P4ha2 Prolyl 4-hydroxylase subunit alpha-2, Mus musculus [Q60716]

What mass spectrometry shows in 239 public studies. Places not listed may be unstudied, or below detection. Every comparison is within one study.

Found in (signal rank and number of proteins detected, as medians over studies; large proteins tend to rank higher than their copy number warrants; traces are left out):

pericytes	no. 85 of 5000 (1 study)
lung fibroblasts	no. 260 of 7100 (1 study)
lymph node fibroblastic reticular cells	no. 160 of 2800 (1 study)
fibroblasts	no. 380 of 6400 (2 studies, 360 to 410)
pulmonary artery smooth muscle cells	no. 230 of 2200 (1 study)
tenocytes	no. 520 of 6200 (1 study)
skin fibroblasts	no. 510 of 5400 (1 study)
MEF cells	no. 500 of 5100 (1 study)
cortical astrocytes	no. 620 of 6500 (1 study)
TtT/GF cells	no. 340 of 2000 (1 study)
forepaw	no. 460 of 3500 (1 study)
Neuro-2a cells	no. 760 of 6900 (3 studies, 430 to 3000)
3T3-L1 adipocytes	no. 510 of 3000 (1 study)
E0771 cells	no. 740 of 6000 (1 study)
NCU10K cells	no. 580 of 3600 (1 study)
NIH-3T3 cells	no. 690 of 4600 (8 studies, middle half 620 to 940)
MH22a cells	no. 860 of 6300 (1 study)
embryonic fibroblasts	no. 760 of 5000 (25 studies, middle half 580 to 1200)
back skin	no. 690 of 3600 (1 study)
skin	no. 600 of 2700 (3 studies, 400 to 1300)
cancer-associated fibroblasts	no. 860 of 5500 (1 study)
calvarial osteoblasts	no. 810 of 4800 (1 study)
cardiac outflow tract	no. 1000 of 6200 (1 study)
nucleus pulposus	no. 890 of 4300 (1 study)
CGR8 cells	no. 1100 of 6000 (1 study)
cardiac endothelial cells	no. 710 of 2100 (1 study)
EpH4 cells	no. 670 of 1800 (1 study)
diaphragm	no. 1300 of 6100 (1 study)
granulosa cells	no. 950 of 3200 (1 study)
CLU177 cells	no. 1100 of 4100 (1 study)
MPC3 cells	no. 880 of 2500 (1 study)
hepatoma cells	no. 1700 of 8600 (1 study)
kidney medullary cells	no. 1200 of 4200 (1 study)
podocytes	no. 1400 of 5500 (2 studies, 720 to 2100)
paw skin	no. 1700 of 6900 (2 studies, 1100 to 2300)
head	no. 1600 of 5800 (1 study)
bEnd.3 cells	no. 1600 of 5300 (2 studies, 1000 to 2100)
blood plasma	no. 1100 of 2400 (1 study)
skeletal muscle	no. 1800 of 6500 (3 studies, 1700 to 2900)
embryo	no. 1700 of 5700 (1 study)
C2C12 cells	no. 1800 of 6100 (2 studies, 970 to 2700)
LM3 cells	no. 1800 of 5800 (1 study)
γδT17 cells	no. 1900 of 6100 (1 study)
ML-1 cells	no. 2000 of 7000 (1 study)
C2C12 myotubes	no. 1500 of 3700 (4 studies, 380 to 1500)
cochlea	no. 940 of 1500 (1 study)
NSC-34 cells	no. 2000 of 6300 (1 study)
blastocyst	no. 1700 of 4400 (3 studies, 930 to 2800)
lung adenocarcinoma cells	no. 1900 of 5500 (1 study)
heart left ventricle	no. 1900 of 5100 (2 studies, 1700 to 2100)
hepatocytes	no. 2200 of 7100 (2 studies, 2000 to 2400)
embryo head	no. 2300 of 7400 (1 study)
renal proximal tubule cells	no. 1200 of 2000 (1 study)
pancreatic epithelial cells	no. 2000 of 5400 (1 study)
pancreatic cancer organoids	no. 2000 of 5100 (1 study)
B16 cells	no. 2100 of 5600 (1 study)
stomach	no. 2500 of 8000 (2 studies, 1900 to 3200)
thoracic aorta	no. 2600 of 7900 (1 study)
sciatic nerve	no. 2400 of 7000 (3 studies, 2300 to 2600)
Pfa1 embryonic fibroblasts	no. 1300 of 1900 (1 study)
pancreatic cancer cells	no. 2500 of 7100 (1 study)
Pfa1 cells	no. 2000 of 4100 (1 study)
J774A.1 cells	no. 2400 of 5900 (1 study)
AML12 cells	no. 2400 of 5800 (2 studies, 2100 to 2700)
mIMCD-3 cells	no. 2300 of 5100 (2 studies, 1700 to 2800)
Th2 cells	no. 2700 of 7200 (2 studies, 2000 to 3500)
Hepa 1-6 cells	no. 2900 of 7800 (1 study)
T-cell blasts	no. 2100 of 4100 (1 study)
pancreatic ductal adenocarcinoma xenograft (Homo sapiens with Mus musculus)	no. 1800 of 2800 (1 study)
B16-F10 cells	no. 3000 of 7400 (1 study)
T cells	no. 3000 of 7400 (1 study)
GT1-7 cells	no. 2200 of 3700 (1 study)
visceral adipose tissue	no. 2900 of 6400 (2 studies, 2300 to 3500)
immortalized macrophages	no. 2600 of 4900 (1 study)
cardiomyocytes	no. 2800 of 5800 (2 studies, 2300 to 3200)
lymph node T cells	no. 3100 of 7000 (1 study)
lung	no. 3000 of 6800 (10 studies, middle half 2800 to 3700)
subcutaneous white adipose tissue	no. 3100 of 6900 (2 studies, 2900 to 3300)
subcutaneous adipose tissue	no. 3500 of 8700 (1 study)
MIN6 cells	no. 2800 of 5600 (2 studies, 1600 to 4000)
small cell lung cancer cells	no. 2800 of 5700 (1 study)
glomeruli	no. 3800 of 9700 (1 study)
CD8+ T cells	no. 3400 of 7700 (3 studies, 2200 to 3800)
KP-1 cells	no. 2300 of 3600 (1 study)
brown adipose tissue	no. 3500 of 7900 (1 study)
embryonic stem cells	no. 2800 of 5000 (7 studies, 440 to 4700)
adipose tissue	no. 3200 of 6500 (1 study)
cytotoxic T cells	no. 3300 of 6800 (3 studies, 2500 to 3500)
kidney glomerulus	no. 3700 of 8800 (1 study)
cultured microglia	no. 3400 of 7000 (1 study)
LLC cells	no. 3000 of 5500 (1 study)
tendon	no. 2400 of 3600 (1 study)
glomerulus	no. 3200 of 6300 (3 studies, 2600 to 3300)
liver sinusoidal endothelial cells	no. 3300 of 6500 (1 study)
aorta	no. 2800 of 4600 (2 studies, 2700 to 3000)
bone marrow-derived macrophages	no. 3700 of 7800 (3 studies, 1800 to 4400)
spermatogonia	no. 3200 of 5900 (2 studies, 2400 to 4100)
right ventricle	no. 3000 of 5100 (1 study)
primary myoblasts	no. 3000 of 5000 (2 studies, 2100 to 3900)
iKras PDAC cells	no. 3000 of 5100 (1 study)
Th17 cells	no. 3300 of 6000 (1 study)
left ventricle	no. 3100 of 5100 (2 studies, 2700 to 3400)
epididymal white adipose tissue	no. 3500 of 6700 (2 studies)
colon epithelial cells	no. 3000 of 4700 (1 study)
somites	no. 3800 of 7500 (1 study)
gonadal white adipocytes	no. 3900 of 7600 (1 study)
left atrium	no. 3300 of 5500 (1 study)
right atrium	no. 3300 of 5500 (1 study)
retinal progenitor cells	no. 3100 of 4700 (1 study)
gastruloids	no. 3200 of 5000 (1 study)
anterior presomitic mesoderm	no. 4000 of 7500 (1 study)
kidney	no. 3800 of 6700 (7 studies, 2900 to 5600)
posterior presomitic mesoderm	no. 4000 of 7400 (1 study)
neuroblastoma tumor	no. 4300 of 8200 (2 studies, 2100 to 6500)
heart	no. 3600 of 5900 (7 studies, 2400 to 4400)
activated splenocytes	no. 3400 of 5000 (1 study)
testis	no. 4500 of 8400 (3 studies, 3300 to 5800)
lung tumor	no. 3700 of 5500 (1 study)
pancreatic islets	no. 4200 of 7000 (2 studies, 3200 to 5200)
blood myeloid cells	no. 4000 of 6000 (1 study)
mast cells	no. 4200 of 6600 (1 study)
ovary	no. 4600 of 7900 (1 study)
kidney tubules	no. 4200 of 6600 (1 study)
pancreas	no. 5000 of 7900 (1 study)
colon	no. 5300 of 8800 (3 studies, 3800 to 6100)
BV-2 cells	no. 5200 of 8100 (1 study)
dorsal root ganglion	no. 5100 of 7600 (2 studies, 3300 to 6800)
liver	no. 5700 of 8600 (3 studies, 4600 to 6000)

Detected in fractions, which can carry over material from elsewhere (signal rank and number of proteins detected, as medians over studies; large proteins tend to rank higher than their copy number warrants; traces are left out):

embryonic fibroblasts, membranes	no. 240 of 3700 (1 study)
primary myoblasts, cytoplasm	no. 250 of 3800 (1 study)
small intestinal epithelial cells, membranes	no. 390 of 6400 (1 study)
hepatic stellate cells, membranes	no. 430 of 3900 (1 study)
lung, extracellular vesicles	no. 360 of 2600 (1 study)
embryonic fibroblasts, chromatin gradient fraction 4	no. 320 of 1900 (1 study)
Engelbreth-Holm-Swarm sarcoma, extracellular matrix	no. 320 of 1600 (1 study)
E0771 LM2 cells, plasma membrane	no. 500 of 3300 (1 study)
brown adipocytes, mitochondria	no. 810 of 3200 (1 study)
hepatic stellate cells, cytosol	no. 840 of 3100 (1 study)
embryonic stem cells, mitotic chromosomes	no. 900 of 3100 (1 study)
bone marrow, membranes	no. 1500 of 8900 (1 study)
mesothelial cells, membranes	no. 1500 of 6000 (1 study)
small intestinal epithelial cells, cytosol	no. 1400 of 4900 (1 study)
heart left ventricle, soluble fraction	no. 1600 of 5500 (1 study)
C2C12 cells, cytoplasm	no. 2100 of 6900 (1 study)

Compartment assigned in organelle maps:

endoplasmic reticulum	kidney
endoplasmic reticulum and golgi apparatus	E14TG2a cells

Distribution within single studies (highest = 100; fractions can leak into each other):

blastocyst 100, morula 18, 8-cell embryo 15
cultured microglia 100, BV-2 cells 33
paw skin 100, sciatic nerve 23, dorsal root ganglion 15
fractions of 4T1 cells: motile vesicles 100, 2800 g pellet 56, blebbisomes 42, large extracellular vesicles 17, down to small extracellular vesicles 16

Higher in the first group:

3T3-L1 adipocytes differentiated in culture | Lactobacillus reuteri lysate vs untreated, day 2 of differentiation | 1.6× (n=4)
3T3-L1 adipocytes differentiated in culture | Lactobacillus reuteri lysate vs untreated, day 8 of differentiation | 3× (n=4)
mouse oocytes and preimplantation embryos | 8-cell embryo vs 4-cell embryo | quantified only in 8-cell (n=3)
adipocyte-derived extracellular vesicles from epididymal white adipose tissue of male C57BL/6J mice, isolated by ultracentrifugation | obese vs lean mice, ultracentrifugation-isolated AdEVs | 2.9× (n=4)
blastocysts from C57BL/6J female x PWK/PhJ male mice, cultured in vitro from 8-cell embryos vs full-grown oocytes of C57BL/6J female mice | blastocyst vs full-grown oocyte | quantified only in Blastocyst (n=2)
cytoplasmic fraction of bone marrow cells from INR leukemic mice co-cultured with bone marrow endothelial cells | Compound 27 Elovl1 inhibitor (5 days) vs vehicle | 1.9× (n=3)
mitochondria isolated from immortalized mouse brown adipocytes differentiated in culture | Mtch2 siRNA knockdown vs control siRNA | 1.5× (n=4)
primary CD4+ T cells from mice transduced with an empty vector | CD3/CD28 activation for 48 h vs non-stimulated, empty vector | 1.6× (n=4)
mouse CD8 T cells activated and expanded in culture for 8 days | SGC-0946 vs DMSO | 3× (n=4)
activated CD8+ T cells isolated from spleen and lymph nodes of mice | D-alpha-hydroxybutyrate vs control | 3.2× (n=3)
cochleae of male BALB/c mice vs cochleae of adult male BALB/c mice | neonatal vs normal-hearing adult | quantified only in Neonate (n=3)
FFPE colon tissue of mice | DSS colitis vs untreated | quantified only in DSS (n=3)
cultured mouse cells with mutant ZNG1 vs cultured mouse cells with wild-type ZNG1 | ZNG1 mutant vs wild type, both with Beng50 | 1.8× (n=4)
mouse embryonic fibroblasts and early iPSC colonies during reprogramming with Yamanaka factors | CYLD-deficient vs wild-type, day 3 of reprogramming | 2.1× (n=3)
mouse embryonic fibroblasts and early iPSC colonies during reprogramming with Yamanaka factors | CYLD-deficient vs wild-type, day 4 of reprogramming | 1.7× (n=3)
conditioned Opti-MEM medium (secretome) of doxycycline-induced Cas9 mouse embryonic fibroblasts | Dmxl1 and Dmxl2 double knockout vs control sgRNA | 3.8× (n=5)
mouse E14Tg2a embryonic stem cells | serum/LIF steady state vs 2iL ground state | quantified only in SL steady state (n=3)
mouse E14Tg2a embryonic stem cells | epiblast-like stem cells (72 h) vs 2iL ground state | quantified only in EpiLSC (n=3)
mouse E14Tg2a embryonic stem cells | 2iL to serum/LIF for 7 days vs 2iL | quantified only in SL day 7 (n=3)
isolated glomeruli from kidneys of mice | nephrin immunization vs PBS control | 1.8× (n=6)
heart tissue of mice | heterozygous Chchd10 mutant knock-in vs wild type | 1.4× (n=4)
heart of young mice | cardiac-specific Cox10 knockout vs wild type | 1.4× (n=5)
mouse Hepa1-6 hepatoma cells | 6-AN/Cys@ZIF-8 (24 h) vs untreated | 1.7× (n=4)
primary hepatocytes isolated from mouse liver, cultured | Lrrc58 siRNA A vs scramble siRNA | 1.3× (n=5)
kidney of mice with hepatocyte-specific Uox deletion and control mice | liver-specific Uox knockout vs control | 1.6× (n=6)
isolated glomeruli of mice | anti-THSD7A IgG vs control IgG, in wild-type mice | 1.5× (n=7)
liver of male C57BL/6 mice | NPLC0393 vs no NPLC0393, both with CCl4 | 1.6× (n=3)
livers of adult female mice after 24 h fasting | hepatocyte Tsc1 knockout with RagA GTP vs wild type | 1.6× (n=4)
lung tissue of mice | bleomycin-induced fibrosis at day 28 vs healthy day 0 | 1.8× (n=4)
lung tissue of mice | bleomycin vs saline, in Vcan heterozygous mice | 1.8× (n=3)
lung of adult C57BL/6J mice | bleomycin (21 days) vs PBS, in wild type | 1.4× (n=3)
mouse inner medullary collecting duct mIMCD-3 cells | hypoxia vs normoxia | 2.9× (n=3)
mouse NIH-3T3 fibroblasts | valinomycin with oleic acid vs valinomycin alone | 2× (n=3)
NIH 3T3 mouse fibroblasts embedded in 3D collagen type I matrices | anoxia vs normoxia, both in soft collagen matrix | 2× (n=3)
NIH 3T3 mouse fibroblasts embedded in 3D collagen type I matrices | anoxia vs normoxia, both in stiff collagen matrix | 1.7× (n=3)
pancreas of mice | cerulein-induced acute pancreatitis vs sham | 1.9× (n=6)
pancreatic islets of female mice | beta-cell Vps41 knockout vs floxed control | 2.2× (n=3)
primary hepatocytes isolated from liver of adult male C57BL/6NTac mice and 2D-cultured vs liver of adult male C57BL/6NTac mice | 24 h 2D culture of primary hepatocytes vs whole liver | quantified only in Cultured 24 h (n=8)
primary myoblasts isolated from mouse gastrocnemius muscle and expanded in culture | ERK inhibitor (24 h) vs DMSO | 1.6× (n=3)
right ventricle of mice | Pkp2 conditional knockout vs control | 1.4× (n=5)
sorted male germ cells from mouse testis | early pachytene vs zygotene spermatocytes | quantified only in Early pachytene (n=3)
murine T cells | hypoxia vs normoxia, wild type | 2.2× (n=4)

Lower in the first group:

conditioned medium of lethally irradiated mouse 3T3-J2 fibroblast feeder cells | low-quality vs standard-quality feeder layer, medium at 6 h | 2.7× (n=3)
conditioned medium of lethally irradiated mouse 3T3-J2 fibroblast feeder cells | low-quality vs standard-quality feeder layer, medium at 16 h | 2.1× (n=3)
secreted proteins in concentrated culture supernatant of mouse 9091 pancreatic cancer cells | trametinib plus nintedanib (3 days) vs untreated | quantified only in 9091 control (n=3)
secreted proteins in concentrated culture supernatant of mouse 9091 pancreatic cancer cells | trametinib plus nintedanib (7 days) vs untreated | quantified only in 9091 control (n=3)
single pre-implantation mouse embryos | FOXO inhibitor vs none, both under mTOR inhibitor for 5 days | 1.7× (n=4)
single pre-implantation mouse embryos | CPT1 inhibitor vs none, both under mTOR inhibitor for 2 days | 1.7× (n=5)
single pre-implantation mouse embryos | CPT1 inhibitor vs none, both under mTOR inhibitor for 5 days | 1.9× (n=4)
C2C12 mouse myoblast cells | Zbed6 knockout vs wild type | 1.6×
activated OT-1 CD8 T cells expanded in culture from mouse lymph nodes, fixed and sorted by cell cycle phase | late G1 (high phospho-Rb) vs G0/early G1 (low phospho-Rb) | 1.6× (n=3)
in vitro activated cytotoxic T lymphocytes from mouse, maintained in IL-2 | Usp30 knockout vs wild type, both restimulated with anti-CD3 for 4.5 h | 1.8× (n=4)
in vitro activated cytotoxic T lymphocytes from mouse, maintained in IL-2 | Usp30 knockout vs wild type, both restimulated with anti-CD3 for 4.5 h plus cycloheximide | 2.4× (n=4)
cultured dorsal root ganglion explants of adult wild-type mice | oxaliplatin (50 uM, 48 h) vs vehicle | 3× (n=4)
cultured dorsal root ganglion explants of adult wild-type mice | oxaliplatin (25 uM, 48 h) vs vehicle | 2.4× (n=4)
immortalized mouse embryonic fibroblasts | Lonp1 siRNA knockdown (48 h) vs non-targeting siRNA | 2.4× (n=3)
immortalized mouse embryonic fibroblasts | Clpp knockout plus Lonp1 knockdown vs control | 2× (n=3)
immortalized mouse embryonic fibroblasts | Lonp1 siRNA knockdown vs non-targeting siRNA, both in Clpp knockout cells | 2.3× (n=3)
forepaws of mice | RDEB vs wild type, 3-4 weeks old | 1.8× (n=3)
mouse embryonic stem cell-derived gastruloids | 48 h vs 0 h | 1.5× (n=3)
mouse embryonic stem cell-derived gastruloids | 72 h vs 0 h | 2.1× (n=3)
mouse embryonic stem cell-derived gastruloids | 96 h vs 0 h | 1.7× (n=3)
mouse HL-1 cardiomyocyte cells | hypoxia (10% O2) 24 h vs normoxia | 1.6× (n=3)
mouse HL-1 cardiomyocyte cells | hypoxia (10% O2) 48 h vs normoxia | 1.7× (n=3)
immortalized bone-marrow-derived macrophages from mice | Pam3CSK4 priming then transfected Kdo2-lipid A vs untreated | quantified only in Untreated (n=3)
immortalized mouse macrophages (wild type) | LPS (6 h) vs untreated | 2× (n=3)
immortalized mouse macrophages with CRISPR MARCKS knockout | LPS (6 h) vs untreated, in MARCKS knockout cells | 1.6× (n=3)
Slc33a1 knockout KPK mouse lung cancer cells | Slc33a1 knockout with empty vector vs Slc33a1 cDNA add-back | 1.5× (n=3)
quiescent primary lung fibroblasts from mice, grown to confluence in culture | 32 °C vs 37 °C, both in 350 mOsm/l medium | 1.4× (n=2)
cultured primary mouse mast cells | IL-4 vs untreated | 2× (n=4)
cultured primary mouse mast cells | IgE and IL-4 vs untreated | 2.5× (n=4)
cultured primary mouse mast cells | IL-4 and IL-33 vs untreated | 1.7× (n=4)
mouse MBEC4 brain microvascular endothelial cells | low arginine vs normal arginine medium, both with DMSO | 1.5× (n=3)
mouse MIN6 pancreatic beta-cells | Tmed6 knockdown vs control | 1.6× (n=4)
mouse NIH-3T3 fibroblasts | valinomycin vs vehicle | 2.1× (n=3)
mouse NIH/3T3 fibroblasts | cycloheximide vs control | 2.7× (n=4)
paw skin (dermis and epidermis) of C57BL/6J mice | 14-week-old vs 4-week-old females | 4.5× (n=4)
sciatic nerve of C57BL/6J mice | 14-week-old vs 4-week-old females | 3× (n=3)
back skin of mice | old vs young | 2.1× (n=4)
sorted male germ cells from mouse testis | zygotene vs leptotene spermatocytes | quantified only in Leptotene (n=3)
in vitro cultured undifferentiated spermatogonia from mouse testis | retinoic acid (36 h) vs untreated | 1.3× (n=3)

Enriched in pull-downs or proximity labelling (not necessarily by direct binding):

affinity pull-downs from cultured mouse cells | wild-type bait pull-down vs control pull-down | 2.3× (n=3)
streptavidin pull-downs from mouse N2a cells stably expressing myc-APEX2-CCNF | APEX2-CCNF biotinylation with biotin-phenol vs without biotin-phenol | quantified only in with biotin-phenol (n=3)

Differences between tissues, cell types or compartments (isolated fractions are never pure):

extracellular vesicles from mouse 4T1 breast cancer cells | MoVes vs small EVs | 7.1× higher (n=3)
extracellular vesicles from mouse 4T1 breast cancer cells | MoVes vs large EVs | 5.1× higher (n=3)
Mus musculus | kidney vs brain | 3× higher (n=2)
Mus musculus nuclear extract | kidney vs liver, ZT7 | quantified only in Kidney ZT7 (n=3)
Mus musculus nuclear extract | kidney vs liver, ZT10 | quantified only in Kidney ZT10 (n=3)
Mus musculus nuclear extract | lung vs liver, ZT7 | quantified only in Lung ZT7 (n=3)
Mus musculus nuclear extract | lung vs liver, ZT10 | quantified only in Lung ZT10 (n=3)
Mus musculus | podocytes vs endothelial cells | 2× higher (n=5)